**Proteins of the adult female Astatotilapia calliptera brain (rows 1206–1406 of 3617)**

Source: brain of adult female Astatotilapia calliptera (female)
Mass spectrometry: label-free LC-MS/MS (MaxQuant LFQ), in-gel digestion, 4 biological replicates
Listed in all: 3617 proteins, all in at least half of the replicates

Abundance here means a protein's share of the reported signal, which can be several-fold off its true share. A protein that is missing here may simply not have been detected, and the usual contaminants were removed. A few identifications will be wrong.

{"rank": 1206, "gene name": "cpped1", "name": "calcineurin like phosphoester", "amount (ppm)": 98}
{"rank": 1207, "gene name": "stoml2", "name": "stomatin like 2", "amount (ppm)": 97}
{"rank": 1208, "gene name": "GLO1", "name": "glyoxalase I", "amount (ppm)": 97}
{"rank": 1209, "gene name": "vps13a", "name": "vacuolar protein sorting 13", "amount (ppm)": 97}
{"rank": 1210, "gene name": "lrpprc", "name": "leucine-rich pentatricopepti", "amount (ppm)": 97}
{"rank": 1211, "gene name": "cdh13", "name": "cadherin 13, H-cadherin (heart", "amount (ppm)": 97}
{"rank": 1212, "gene name": "DYNC1I1", "name": "dynein cytoplasmic 1 interme", "amount (ppm)": 97}
{"rank": 1213, "gene name": "cplx2l", "name": "complexin-1-like", "amount (ppm)": 97}
{"rank": 1214, "gene name": "si:ch211-10a23.2", "name": "galectin-related p", "amount (ppm)": 96}
{"rank": 1215, "gene name": "rabep1", "name": "rabaptin, RAB GTPase binding", "amount (ppm)": 96}
{"rank": 1216, "gene name": "ENSACLP00000023023.1", "name": "cell division control protein 42 homolog", "amount (ppm)": 95}
{"rank": 1217, "gene name": "coro7", "name": "mitochondrial import inner memb", "amount (ppm)": 95}
{"rank": 1218, "gene name": "dip2a", "name": "disco interacting protein 2 ho", "amount (ppm)": 95}
{"rank": 1219, "gene name": "hsd17b4", "name": "hydroxysteroid 17-beta dehy", "amount (ppm)": 95}
{"rank": 1220, "gene name": "prnpb", "name": "calcium-binding protein P-like", "amount (ppm)": 95}
{"rank": 1221, "gene name": "ppm1h", "name": "protein phosphatase 1H-like", "amount (ppm)": 95}
{"rank": 1222, "gene name": "ENSACLP00000017337.1", "name": "FUN14 domain-containing protein 1-like", "amount (ppm)": 95}
{"rank": 1223, "gene name": "cab39", "name": "calcium binding protein 39", "amount (ppm)": 95}
{"rank": 1224, "gene name": "atp2a2b", "name": "sarcoplasmic/endoplasmic reti", "amount (ppm)": 95}
{"rank": 1225, "gene name": "bag6", "name": "large proline-rich protein BAG", "amount (ppm)": 94}
{"rank": 1226, "gene name": "rmdn1", "name": "regulator of microtubule dynamics", "amount (ppm)": 94}
{"rank": 1227, "gene name": "eno2", "name": "gamma-enolase", "amount (ppm)": 94}
{"rank": 1228, "gene name": "dmtn", "name": "dematin actin binding protein", "amount (ppm)": 94}
{"rank": 1229, "gene name": "rps6ka3b", "name": "ribosomal protein S6 kinase", "amount (ppm)": 94}
{"rank": 1230, "gene name": "PCYOX1L", "name": "prenylcysteine oxidase 1 lik", "amount (ppm)": 94}
{"rank": 1231, "gene name": "ppp2r2d", "name": "protein phosphatase 2 regul", "amount (ppm)": 94}
{"rank": 1232, "gene name": "farsb", "name": "phenylalanyl-tRNA synthetase", "amount (ppm)": 94}
{"rank": 1233, "gene name": "crmp1", "name": "dihydropyrimidinase-related pr", "amount (ppm)": 94}
{"rank": 1234, "gene name": "tmsb4x", "name": "thymosin beta 4 X-linked", "amount (ppm)": 94}
{"rank": 1235, "gene name": "mapk10", "name": "mitogen-activated protein kina", "amount (ppm)": 94}
{"rank": 1236, "gene name": "dcps", "name": "decapping enzyme, scavenger", "amount (ppm)": 93}
{"rank": 1237, "gene name": "cryz", "name": "crystallin, zeta (quinone redu", "amount (ppm)": 93}
{"rank": 1238, "gene name": "slc27a4", "name": "solute carrier family 27 mem", "amount (ppm)": 92}
{"rank": 1239, "gene name": "efhd1", "name": "EF-hand domain-containing prot", "amount (ppm)": 92}
{"rank": 1240, "gene name": "nansa", "name": "N-acetylneuraminic acid syntha", "amount (ppm)": 92}
{"rank": 1241, "gene name": "ANK1", "name": "ankyrin 1, erythrocytic a", "amount (ppm)": 92}
{"rank": 1242, "gene name": "tprg1l", "name": "tumor protein p63 regulated", "amount (ppm)": 91}
{"rank": 1243, "gene name": "prkar1ab", "name": "protein kinase cAMP-depende", "amount (ppm)": 91}
{"rank": 1244, "gene name": "ap1m1", "name": "adaptor related protein comple", "amount (ppm)": 91}
{"rank": 1245, "gene name": "ENSACLP00000003300.1", "name": "", "amount (ppm)": 91}
{"rank": 1246, "gene name": "skp1", "name": "S-phase kinase associated prot", "amount (ppm)": 91}
{"rank": 1247, "gene name": "oxsr1b", "name": "serine/threonine-protein kinas", "amount (ppm)": 91}
{"rank": 1248, "gene name": "ndufa12", "name": "NADH:ubiquinone oxidoreduct", "amount (ppm)": 91}
{"rank": 1249, "gene name": "si:ch211-107o10.3", "name": "retinol dehydrogen", "amount (ppm)": 91}
{"rank": 1250, "gene name": "ndufs7", "name": "NADH:ubiquinone oxidoreducta", "amount (ppm)": 91}
{"rank": 1251, "gene name": "hddc3", "name": "HD domain containing 3", "amount (ppm)": 91}
{"rank": 1252, "gene name": "eea1", "name": "early endosome antigen 1", "amount (ppm)": 90}
{"rank": 1253, "gene name": "si:ch73-60h1.1", "name": "calcium/calmodulin d", "amount (ppm)": 90}
{"rank": 1254, "gene name": "eci2", "name": "enoyl-CoA delta isomerase 2", "amount (ppm)": 90}
{"rank": 1255, "gene name": "ehd1a", "name": "EH domain-containing protein 1", "amount (ppm)": 90}
{"rank": 1256, "gene name": "psmf1", "name": "proteasome inhibitor PI31 su", "amount (ppm)": 90}
{"rank": 1257, "gene name": "RAP1GAP", "name": "RAP1 GTPase activating protein", "amount (ppm)": 90}
{"rank": 1258, "gene name": "ago2", "name": "argonaute RISC catalytic compon", "amount (ppm)": 90}
{"rank": 1259, "gene name": "rad23aa", "name": "UV excision repair protein R", "amount (ppm)": 89}
{"rank": 1260, "gene name": "emc1", "name": "ER membrane protein complex sub", "amount (ppm)": 89}
{"rank": 1261, "gene name": "ENSACLP00000020091.1", "name": "", "amount (ppm)": 89}
{"rank": 1262, "gene name": "ENSACLP00000028940.1", "name": "calreticulin-like", "amount (ppm)": 89}
{"rank": 1263, "gene name": "cpne3", "name": "copine 3", "amount (ppm)": 89}
{"rank": 1264, "gene name": "sec23a", "name": "Sec23 homolog A, coat complex I", "amount (ppm)": 88}
{"rank": 1265, "gene name": "gpd1c", "name": "glycerol-3-phosphate dehydroge", "amount (ppm)": 88}
{"rank": 1266, "gene name": "rps7", "name": "ribosomal protein S7", "amount (ppm)": 88}
{"rank": 1267, "gene name": "si:ch73-22o12.1", "name": "nectin-2-like", "amount (ppm)": 88}
{"rank": 1268, "gene name": "LLGL1", "name": "LLGL scribble cell polarity co", "amount (ppm)": 88}
{"rank": 1269, "gene name": "tagln2", "name": "transgelin-like", "amount (ppm)": 88}
{"rank": 1270, "gene name": "GCDH", "name": "glutaryl-CoA dehydrogenase", "amount (ppm)": 87}
{"rank": 1271, "gene name": "kyat3", "name": "kynurenine aminotransferase 3", "amount (ppm)": 87}
{"rank": 1272, "gene name": "mlf2", "name": "myeloid leukemia factor 2", "amount (ppm)": 87}
{"rank": 1273, "gene name": "ewsr1b", "name": "EWS RNA-binding protein 1b", "amount (ppm)": 87}
{"rank": 1274, "gene name": "capzb", "name": "capping actin protein of muscle", "amount (ppm)": 87}
{"rank": 1275, "gene name": "SDHB", "name": "succinate dehydrogenase", "amount (ppm)": 87}
{"rank": 1276, "gene name": "atg3", "name": "autophagy related 3", "amount (ppm)": 87}
{"rank": 1277, "gene name": "CDC37", "name": "cell division cycle 37", "amount (ppm)": 87}
{"rank": 1278, "gene name": "csnk2b", "name": "casein kinase II subunit beta", "amount (ppm)": 86}
{"rank": 1279, "gene name": "htt", "name": "huntingtin", "amount (ppm)": 86}
{"rank": 1280, "gene name": "ckap5", "name": "cytoskeleton associated protein", "amount (ppm)": 86}
{"rank": 1281, "gene name": "eif1", "name": "eukaryotic translation initiation", "amount (ppm)": 86}
{"rank": 1282, "gene name": "pcloa", "name": "piccolo presynaptic cytomatri", "amount (ppm)": 86}
{"rank": 1283, "gene name": "ENSACLP00000002015.1", "name": "", "amount (ppm)": 85}
{"rank": 1284, "gene name": "ckma", "name": "creatine kinase M-type", "amount (ppm)": 85}
{"rank": 1285, "gene name": "diras1b", "name": "GTP-binding protein Di-Ras1", "amount (ppm)": 85}
{"rank": 1286, "gene name": "tomm40", "name": "translocase of outer mitochon", "amount (ppm)": 85}
{"rank": 1287, "gene name": "ENSACLP00000030460.1", "name": "complement factor B-like", "amount (ppm)": 85}
{"rank": 1288, "gene name": "rpl12", "name": "ribosomal protein L12", "amount (ppm)": 85}
{"rank": 1289, "gene name": "gmppb", "name": "GDP-mannose pyrophosphorylase B", "amount (ppm)": 85}
{"rank": 1290, "gene name": "bcam", "name": "basal cell adhesion molecule (", "amount (ppm)": 85}
{"rank": 1291, "gene name": "gpc1a", "name": "glypican-1-like", "amount (ppm)": 85}
{"rank": 1292, "gene name": "tmed10", "name": "transmembrane p24 trafficking p", "amount (ppm)": 84}
{"rank": 1293, "gene name": "itgb5", "name": "integrin subunit beta 5", "amount (ppm)": 84}
{"rank": 1294, "gene name": "nccrp1", "name": "NCCRP1, F-box associated domain", "amount (ppm)": 84}
{"rank": 1295, "gene name": "hspa4a", "name": "heat shock 70 kDa protein 4-", "amount (ppm)": 84}
{"rank": 1296, "gene name": "agap3", "name": "arf-GAP with GTPase, ANK repe", "amount (ppm)": 84}
{"rank": 1297, "gene name": "puf60a", "name": "poly-U binding splicing factor", "amount (ppm)": 84}
{"rank": 1298, "gene name": "ppm1f", "name": "protein phosphatase, Mg2+/Mn2+ d", "amount (ppm)": 84}
{"rank": 1299, "gene name": "igsf8", "name": "immunoglobulin superfamily member", "amount (ppm)": 83}
{"rank": 1300, "gene name": "ap1g1", "name": "adaptor related protein comple", "amount (ppm)": 83}
{"rank": 1301, "gene name": "padi2", "name": "protein-arginine deiminase type-", "amount (ppm)": 83}
{"rank": 1302, "gene name": "eif4a1a", "name": "eukaryotic initiation factor 4A", "amount (ppm)": 83}
{"rank": 1303, "gene name": "asap1b", "name": "ArfGAP with SH3 domain, ankyr", "amount (ppm)": 83}
{"rank": 1304, "gene name": "eno1b", "name": "alpha-enolase-like", "amount (ppm)": 82}
{"rank": 1305, "gene name": "slc4a1a", "name": "solute carrier family 4 member", "amount (ppm)": 82}
{"rank": 1306, "gene name": "gpm6bb", "name": "glycoprotein M6B", "amount (ppm)": 82}
{"rank": 1307, "gene name": "fnta", "name": "farnesyltransferase, CAAX box,", "amount (ppm)": 82}
{"rank": 1308, "gene name": "pip5k1ca", "name": "phosphatidylinositol-4-phosph", "amount (ppm)": 82}
{"rank": 1309, "gene name": "gabra1", "name": "gamma-aminobutyric acid rece", "amount (ppm)": 82}
{"rank": 1310, "gene name": "ubr4", "name": "ubiquitin protein ligase E3 co", "amount (ppm)": 82}
{"rank": 1311, "gene name": "zgc:154075", "name": "uncharacterized LOC11301", "amount (ppm)": 82}
{"rank": 1312, "gene name": "STRN", "name": "striatin", "amount (ppm)": 82}
{"rank": 1313, "gene name": "cul1b", "name": "cullin 1", "amount (ppm)": 81}
{"rank": 1314, "gene name": "kbtbd11", "name": "kelch repeat and BTB domain c", "amount (ppm)": 81}
{"rank": 1315, "gene name": "ACYP1", "name": "acylphosphatase 1", "amount (ppm)": 81}
{"rank": 1316, "gene name": "rpl38", "name": "ribosomal protein L38", "amount (ppm)": 81}
{"rank": 1317, "gene name": "IMPDH1", "name": "inosine-5-monophosphate dehy", "amount (ppm)": 81}
{"rank": 1318, "gene name": "cpt1ab", "name": "carnitine O-palmitoyltransfera", "amount (ppm)": 81}
{"rank": 1319, "gene name": "NPTX1", "name": "neuronal pentraxin-1-like", "amount (ppm)": 81}
{"rank": 1320, "gene name": "gyg1a", "name": "glycogenin-1-like", "amount (ppm)": 81}
{"rank": 1321, "gene name": "lasp1", "name": "LIM and SH3 protein 1", "amount (ppm)": 81}
{"rank": 1322, "gene name": "rps2", "name": "ribosomal protein S2", "amount (ppm)": 81}
{"rank": 1323, "gene name": "aldh3a2b", "name": "fatty aldehyde dehydrogenas", "amount (ppm)": 81}
{"rank": 1324, "gene name": "ENSACLP00000005770.1", "name": "dehydrogenase/reductase SDR family member 11-lik", "amount (ppm)": 80}
{"rank": 1325, "gene name": "hmgcl", "name": "3-hydroxy-3-methylglutaryl-CoA l", "amount (ppm)": 80}
{"rank": 1326, "gene name": "capza1b", "name": "F-actin-capping protein subu", "amount (ppm)": 80}
{"rank": 1327, "gene name": "ppp2r5b", "name": "protein phosphatase 2 regulat", "amount (ppm)": 80}
{"rank": 1328, "gene name": "ENSACLP00000021766.1", "name": "", "amount (ppm)": 80}
{"rank": 1329, "gene name": "plecb", "name": "plectin-like", "amount (ppm)": 80}
{"rank": 1330, "gene name": "ENSACLP00000004723.1", "name": "beta-galactoside-binding lectin-like", "amount (ppm)": 80}
{"rank": 1331, "gene name": "HDGFL3", "name": "HDGF like 3", "amount (ppm)": 80}
{"rank": 1332, "gene name": "shmt2", "name": "serine hydroxymethyltransferase,", "amount (ppm)": 80}
{"rank": 1333, "gene name": "dmgdh", "name": "dimethylglycine dehydrogenase", "amount (ppm)": 79}
{"rank": 1334, "gene name": "pip4k2ca", "name": "phosphatidylinositol-5-phosph", "amount (ppm)": 79}
{"rank": 1335, "gene name": "macrod2", "name": "mono-ADP ribosylhydrolase 2", "amount (ppm)": 79}
{"rank": 1336, "gene name": "PIP4K2B", "name": "phosphatidylinositol-5-phosphat", "amount (ppm)": 79}
{"rank": 1337, "gene name": "ache", "name": "acetylcholinesterase", "amount (ppm)": 79}
{"rank": 1338, "gene name": "ubxn6", "name": "UBX domain protein 6", "amount (ppm)": 79}
{"rank": 1339, "gene name": "stam", "name": "signal transducing adaptor mol", "amount (ppm)": 79}
{"rank": 1340, "gene name": "ENSACLP00000033739.1", "name": "", "amount (ppm)": 78}
{"rank": 1341, "gene name": "edc4", "name": "enhancer of mRNA decapping 4", "amount (ppm)": 78}
{"rank": 1342, "gene name": "PRKCE", "name": "protein kinase C epsilon type-li", "amount (ppm)": 78}
{"rank": 1343, "gene name": "eif3m", "name": "eukaryotic translation initiat", "amount (ppm)": 78}
{"rank": 1344, "gene name": "lgi3", "name": "leucine rich repeat LGI family", "amount (ppm)": 78}
{"rank": 1345, "gene name": "vbp1", "name": "prefoldin subunit 3-like", "amount (ppm)": 78}
{"rank": 1346, "gene name": "sept10", "name": "septin 10", "amount (ppm)": 78}
{"rank": 1347, "gene name": "rhbg", "name": "ammonium transporter Rh type B", "amount (ppm)": 78}
{"rank": 1348, "gene name": "ENSACLP00000009145.1", "name": "protein phosphatase 2 catalytic subunit beta", "amount (ppm)": 78}
{"rank": 1349, "gene name": "sae1", "name": "SUMO1 activating enzyme subunit", "amount (ppm)": 78}
{"rank": 1350, "gene name": "uqcr10", "name": "cytochrome b-c1 complex subun", "amount (ppm)": 78}
{"rank": 1351, "gene name": "rps14", "name": "ribosomal protein S14", "amount (ppm)": 77}
{"rank": 1352, "gene name": "atp5pf", "name": "ATP synthase peripheral stalk", "amount (ppm)": 77}
{"rank": 1353, "gene name": "lhpp", "name": "phospholysine phosphohistidine", "amount (ppm)": 77}
{"rank": 1354, "gene name": "fkbp2", "name": "FKBP prolyl isomerase 2", "amount (ppm)": 77}
{"rank": 1355, "gene name": "vat1l", "name": "vesicle amine transport 1 like", "amount (ppm)": 77}
{"rank": 1356, "gene name": "mpc1", "name": "mitochondrial pyruvate carrier 1", "amount (ppm)": 77}
{"rank": 1357, "gene name": "g3bp1", "name": "G3BP stress granule assembly f", "amount (ppm)": 77}
{"rank": 1358, "gene name": "fabp11a", "name": "fatty acid-binding protein,", "amount (ppm)": 77}
{"rank": 1359, "gene name": "ctsba", "name": "cathepsin B-like", "amount (ppm)": 76}
{"rank": 1360, "gene name": "cad", "name": "CAD protein-like", "amount (ppm)": 76}
{"rank": 1361, "gene name": "si:dkey-51e6.1", "name": "14 kDa phosphohistidine", "amount (ppm)": 76}
{"rank": 1362, "gene name": "ENSACLP00000039897.1", "name": "cystatin-B-like", "amount (ppm)": 76}
{"rank": 1363, "gene name": "slc27a1a", "name": "solute carrier family 27 me", "amount (ppm)": 76}
{"rank": 1364, "gene name": "COMTD1", "name": "catechol-O-methyltransferase d", "amount (ppm)": 76}
{"rank": 1365, "gene name": "fam162a", "name": "family with sequence similari", "amount (ppm)": 76}
{"rank": 1366, "gene name": "ppfia3", "name": "liprin-alpha-3-like", "amount (ppm)": 76}
{"rank": 1367, "gene name": "txnrd2.1", "name": "thioredoxin reductase 2", "amount (ppm)": 76}
{"rank": 1368, "gene name": "eif3i", "name": "eukaryotic translation initiat", "amount (ppm)": 76}
{"rank": 1369, "gene name": "acads", "name": "acyl-CoA dehydrogenase short chai", "amount (ppm)": 76}
{"rank": 1370, "gene name": "UBA6", "name": "ubiquitin like modifier activati", "amount (ppm)": 76}
{"rank": 1371, "gene name": "coq9", "name": "coenzyme Q9", "amount (ppm)": 75}
{"rank": 1372, "gene name": "txndc5", "name": "thioredoxin domain containing", "amount (ppm)": 75}
{"rank": 1373, "gene name": "cd226", "name": "CD226 molecule", "amount (ppm)": 75}
{"rank": 1374, "gene name": "lcmt1", "name": "leucine carboxyl methyltransfer", "amount (ppm)": 75}
{"rank": 1375, "gene name": "gclm", "name": "glutamate-cysteine ligase modifie", "amount (ppm)": 75}
{"rank": 1376, "gene name": "ENSACLP00000010295.1", "name": "eukaryotic translation initiation factor 5A-1-li", "amount (ppm)": 75}
{"rank": 1377, "gene name": "cd81b", "name": "CD81 antigen-like", "amount (ppm)": 75}
{"rank": 1378, "gene name": "dglucy", "name": "D-glutamate cyclase", "amount (ppm)": 75}
{"rank": 1379, "gene name": "rpl23", "name": "ribosomal protein L23", "amount (ppm)": 74}
{"rank": 1380, "gene name": "arl8a", "name": "ADP-ribosylation factor-like pr", "amount (ppm)": 74}
{"rank": 1381, "gene name": "slc7a14a", "name": "solute carrier family 7 mem", "amount (ppm)": 74}
{"rank": 1382, "gene name": "DDX39A", "name": "ATP-dependent RNA helicase DD", "amount (ppm)": 74}
{"rank": 1383, "gene name": "ENSACLP00000006866.1", "name": "uncharacterized LOC113033504", "amount (ppm)": 74}
{"rank": 1384, "gene name": "metap1", "name": "methionyl aminopeptidase 1", "amount (ppm)": 74}
{"rank": 1385, "gene name": "ppa2", "name": "inorganic pyrophosphatase 2", "amount (ppm)": 74}
{"rank": 1386, "gene name": "magoh", "name": "protein mago nashi homolog", "amount (ppm)": 74}
{"rank": 1387, "gene name": "usp10", "name": "ubiquitin specific peptidase 1", "amount (ppm)": 74}
{"rank": 1388, "gene name": "papss1", "name": "3-phosphoadenosine 5-phosph", "amount (ppm)": 73}
{"rank": 1389, "gene name": "prpsap2", "name": "phosphoribosyl pyrophosphate", "amount (ppm)": 73}
{"rank": 1390, "gene name": "grpel1", "name": "GrpE like 1, mitochondrial", "amount (ppm)": 73}
{"rank": 1391, "gene name": "ch25hl3", "name": "cholesterol 25-hydroxylase lik", "amount (ppm)": 73}
{"rank": 1392, "gene name": "atp5if1b", "name": "ATP synthase inhibitory fa", "amount (ppm)": 73}
{"rank": 1393, "gene name": "FAHD2A", "name": "fumarylacetoacetate hydrolase", "amount (ppm)": 73}
{"rank": 1394, "gene name": "mapre3b", "name": "microtubule-associated prote", "amount (ppm)": 73}
{"rank": 1395, "gene name": "fam120c", "name": "family with sequence similari", "amount (ppm)": 73}
{"rank": 1396, "gene name": "rps15a", "name": "ribosomal protein S15a", "amount (ppm)": 72}
{"rank": 1397, "gene name": "coq7", "name": "coenzyme Q7, hydroxylase", "amount (ppm)": 72}
{"rank": 1398, "gene name": "ENSACLP00000019377.1", "name": "dihydrolipoyllysine-residue succinyltransferase co", "amount (ppm)": 72}
{"rank": 1399, "gene name": "psmd11b", "name": "26S proteasome non-ATPase regul", "amount (ppm)": 72}
{"rank": 1400, "gene name": "ENSACLP00000035896.1", "name": "", "amount (ppm)": 72}
{"rank": 1401, "gene name": "selenow2b", "name": "selenoprotein W, 2a", "amount (ppm)": 72}
{"rank": 1402, "gene name": "gng2", "name": "G protein subunit gamma 2", "amount (ppm)": 72}
{"rank": 1403, "gene name": "ENSACLP00000024064.1", "name": "", "amount (ppm)": 72}
{"rank": 1404, "gene name": "ENSACLP00000019547.1", "name": "tropomyosin alpha-1 chain-like", "amount (ppm)": 71}
{"rank": 1405, "gene name": "pcbp2", "name": "poly(rC) binding protein 2", "amount (ppm)": 71}
{"rank": 1406, "gene name": "SYNGR1", "name": "synaptogyrin 1", "amount (ppm)": 71}